60S ribosomal protein L6 (rpl6.L), Xenopus laevis

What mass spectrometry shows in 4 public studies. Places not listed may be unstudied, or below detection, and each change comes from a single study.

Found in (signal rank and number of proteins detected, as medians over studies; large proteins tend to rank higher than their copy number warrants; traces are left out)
oocytes | rank 160 of 5100 (1 study)
animal cap blastomeres | rank 120 of 740 (1 study)

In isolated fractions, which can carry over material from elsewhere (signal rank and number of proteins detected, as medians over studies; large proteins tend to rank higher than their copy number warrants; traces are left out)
D11 blastomere, aspirated subcellular portion | rank 230 of 1200 (1 study)
egg extract, sucrose gradient fraction | rank 390 of 2000 (1 study)